== Glycine max Protein kinase domain-containing protein (LOC100812259) [I1KUN7] ==

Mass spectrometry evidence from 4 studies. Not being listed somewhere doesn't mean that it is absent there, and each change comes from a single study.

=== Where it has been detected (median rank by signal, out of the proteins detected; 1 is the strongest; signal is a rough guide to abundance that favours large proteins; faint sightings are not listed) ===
  alternative protein food [rank 1000 of 4300 (1 study)]
  root [rank 1500 of 5500 (1 study)]
  seed [rank 1300 of 3500 (1 study)]
  leaf [rank 2300 of 7200 (1 study)]